F1P2.160, Transcription regulator/ zinc ion binding protein in Arabidopsis thaliana

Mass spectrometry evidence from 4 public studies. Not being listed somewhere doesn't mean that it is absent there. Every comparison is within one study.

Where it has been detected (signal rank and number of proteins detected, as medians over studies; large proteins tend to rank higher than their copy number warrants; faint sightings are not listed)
- whole plant [#4200 of 10000 (1 study)]
- seedling [#4500 of 6800 (1 study)]

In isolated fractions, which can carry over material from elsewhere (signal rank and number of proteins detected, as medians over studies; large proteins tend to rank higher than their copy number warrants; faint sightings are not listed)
- seed, polysomes [#1800 of 6400 (1 study)]

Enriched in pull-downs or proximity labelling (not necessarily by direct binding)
- streptavidin pull-downs from roots of Arabidopsis thaliana seedlings fed biotin | CASP1-TurboID vs plasma membrane TurboID (SYP122) | 44× (n=3)